# DEP domain-containing protein 7 (DEPDC7), Homo sapiens

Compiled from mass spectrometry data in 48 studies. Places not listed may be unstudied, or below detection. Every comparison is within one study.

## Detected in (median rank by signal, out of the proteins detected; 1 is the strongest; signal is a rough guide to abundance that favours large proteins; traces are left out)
* 2-cell embryo	#2400 of 6100 (1 study)
* A375 cells	#3400 of 8000 (3 studies, 2600 to 3800)
* MD55A3 cells	#3800 of 7700 (1 study)
* OECM-1 cells	#3900 of 6700 (1 study)
* SW620 cells	#4000 of 6800 (3 studies, 3600 to 4500)
* SW480 cells	#4500 of 8200 (4 studies, 3200 to 4800)
* HCT116 cells	#4900 of 9000 (1 study)
* HEK293T cells	#5000 of 9100 (4 studies, 4500 to 6600)
* NCI-H1568 cells	#4500 of 7200 (1 study)
* colorectal cancer organoids	#4300 of 6200 (1 study)
* D283 Med cells	#5400 of 9600 (1 study)
* A549 cells	#5100 of 7500 (1 study)
* NCI-H1975 cells	#5200 of 7900 (1 study)
* IMR-90 cells	#5100 of 7500 (1 study)
* HEK293 cells	#6000 of 8700 (3 studies, 4600 to 7200)

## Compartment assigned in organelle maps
* cytosol	NCI-H1568 cells, NCI-H2009 cells
* nucleus	U2OS cells

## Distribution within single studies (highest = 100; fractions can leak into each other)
* HCC1569 cells 100, BT-549 cells 67, HCC1187 cells 55, SK-BR-3 cells 51, down to HCC1954 cells 32
* MDA-MB-157 cells 100, HCC1143 cells 96, SUM149PT cells 65, HCC38 cells 53, down to MCF7 cells 13
* MDA-MB-468 cells 100, HCC1599 cells 77, BT-549 cells 63, HCC2157 cells 57, down to SUM185PE cells 28

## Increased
* BRAF-inhibitor-resistant human A375R melanoma cells selected with PLX4032 vs human A375 melanoma cells | BRAF-inhibitor-resistant A375R vs parental A375, both DMSO-treated | 1.6x (n=4)
* human A549 lung adenocarcinoma cells | bleomycin (60 ug/mL, 72 h) vs DMSO control | 1.6x (n=5)
* human HEK293T cells | MLN4924 (2 µM, 24 h) vs DMSO | 1.6x (n=3)
* human HEK293T cells | chronic heat stress 39 °C for 1 day vs 37 °C, wild type | 2x (n=3)
* human K029A melanoma cells | chronic BRAF-inhibitor resistant vs parental, both DMSO-treated | 2.5x (n=3)
* human SW620 colorectal adenocarcinoma cells vs human SW480 colorectal adenocarcinoma cells | SW620 vs SW480 cells | 1.7x (n=3)

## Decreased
* human A375 melanoma cells | BRAF inhibitor-resistant vs sensitive A375 cells | quantified only in Sensitive (n=3)
* BRAF-inhibitor-resistant human A375R melanoma cells selected with PLX4032 | CR-1-31-B (10 nM, 36 h) vs DMSO | 1.6x (n=4)
* human A431 epidermoid carcinoma cells | gefitinib (48 h) vs untreated, both with control siRNA | 1.5x (n=3)
* human A431 epidermoid carcinoma cells | gefitinib (48 h) vs untreated, both with BCL6 siRNA | 1.3x (n=3)
* cultured human cells | covalent PIN1 inhibitor CL41 vs DMSO | 1.3x (n=2)
* cultured human cells | covalent PIN1 inhibitor CL74 vs DMSO | 1.4x (n=2)
* embryoid bodies differentiated from human HS980 embryonic stem cells vs human HS980 embryonic stem cells | embryoid body differentiation vs undifferentiated stem cells | 1.4x (n=3)
* human HCT-116 colon cancer cells | CB039 (24 h) vs DMSO | 1.6x (n=4)
* human HEK cells with inducible His-tagged AFG3L2 | doxycycline-induced AFG3L2 E408Q vs uninduced (DMSO) | 1.8x (n=5)
* H9 human embryonic stem cells differentiating into induced neurons by NGN2 induction | day 1 vs day 0 of neuronal differentiation | 1.6x (n=2)
* H9 human embryonic stem cells differentiating into induced neurons by NGN2 induction | day 4 vs day 0 of neuronal differentiation | 1.7x (n=2)
* H9 human embryonic stem cells differentiating into induced neurons by NGN2 induction | day 6 vs day 0 of neuronal differentiation | 1.5x (n=2)
* H9 human embryonic stem cells differentiating into induced neurons by NGN2 induction | day 8 vs day 0 of neuronal differentiation | 1.6x (n=2)
* H9 human embryonic stem cells differentiating into induced neurons by NGN2 induction | day 10 vs day 0 of neuronal differentiation | 1.4x (n=2)
* human K029A melanoma cells | pitavastatin (24 h) vs DMSO, in BRAF-inhibitor resistant cells | 1.4x (n=3)
* immortalized human KM155C25 skeletal muscle satellite cells | differentiation day 2 (48 h) vs proliferating myoblasts (day -1) | 1.9x (n=3)
* immortalized human KM155C25 skeletal muscle satellite cells | differentiation day 3 (72 h) vs proliferating myoblasts (day -1) | 2.3x (n=3)
* immortalized human KM155C25 skeletal muscle satellite cells | differentiation day 4 (96 h) vs proliferating myoblasts (day -1) | 2.4x (n=3)
* human NCI-H1944 lung adenocarcinoma cells | IFN-γ (24 h) vs no IFN-γ, both with negative control siRNA | 1.4x (n=3)
* human NCI-H1944 lung adenocarcinoma cells | IFN-γ (48 h) vs no IFN-γ, both with negative control siRNA | 1.5x (n=3)
* human NCI-H1944 lung adenocarcinoma cells | IFN-γ (24 h) vs no IFN-γ, both with PTP4A1 siRNA | 1.6x (n=3)
* human NCI-H1944 lung adenocarcinoma cells | IFN-γ (48 h) vs no IFN-γ, both with PTP4A1 siRNA | 1.3x (n=3)
* human naive pluripotent stem cells differentiated in 2D culture toward trophectoderm | 2% DMSO vs N2B27 medium without DMSO | 2.1x

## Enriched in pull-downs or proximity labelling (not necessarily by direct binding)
* streptavidin pull-downs of biotinylated proteins from CD9-knockout human A549 lung epithelial cells | CD9-TurboID vs cytosolic TurboID, 30 min biotin | 360x (n=3)
* streptavidin pull-downs of biotinylated proteins from CD9-knockout human A549 lung epithelial cells | CD9-TurboID vs cytosolic TurboID, 60 min biotin | quantified only in CD9 uninfected 60 min (n=3)
* streptavidin pull-downs of biotinylated proteins from human HAP1 cells | TurboID-PARP7 pull-down vs parental cells without TurboID | quantified only in TurboID-PARP7 (n=3)
* streptavidin pull-downs of biotinylated proteins from human HEK293 cells | TurboID-CFTR WT pull-down vs non-transfected cells | quantified only in TurboID-CFTR WT (n=4)
* streptavidin pull-downs of biotinylated proteins from human Flp-In T-REx HEK293 cells | TurboID-TTC5 pull-down vs untagged cells, both DMSO | 2x (n=2)
* streptavidin pull-downs of biotinylated proteins from human Flp-In T-REx 293 cells expressing TurboID fusions | TurboID-TMEM192 vs cytosolic TurboID-NES, both after starvation and replenishment | 4.2x (n=3)
* streptavidin pull-downs of biotinylated proteins from human MRC-5/hTERT lung fibroblasts expressing TurboID fusions | IFNAR1-TurboID vs Lyn11-GFP-TurboID, both with IFN-α2 for 60 min | 5.7x (n=3)

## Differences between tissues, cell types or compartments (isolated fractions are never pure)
* human SW480 colorectal cancer cells | small extracellular vesicles vs cell lysate | quantified only in SW480 sEV (n=3)
* human SW620 colorectal cancer cells | small extracellular vesicles vs cell lysate | quantified only in SW620 sEV (n=3)